# Arabidopsis thaliana PIN domain-like family protein (MEE21)

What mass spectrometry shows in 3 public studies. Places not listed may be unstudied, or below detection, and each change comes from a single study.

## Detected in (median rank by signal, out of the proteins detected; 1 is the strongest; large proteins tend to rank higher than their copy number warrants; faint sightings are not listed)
- whole plant — no. 6500 of 10000 (1 study)

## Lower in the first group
- seeds of Arabidopsis thaliana accession Cvi-0 vs seeds of Arabidopsis thaliana accession Col-0; Cvi-0 vs Col-0, imbibed seeds, monosomal fraction: 2.1x (n=3)

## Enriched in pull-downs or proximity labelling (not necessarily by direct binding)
- anti-GFP pull-downs from nuclear extracts of induced inflorescences of Arabidopsis thaliana pSPL:SPL-GFP pAP1:AP1-GR ap1 cal plants at 9 days after induction vs nuclear extracts of induced inflorescences of Arabidopsis thaliana pSPL:SPL-GFP pAP1:AP1-GR ap1 cal plants at 9 days after induction; SPL-GFP anti-GFP pull-down vs input: 53x (n=4)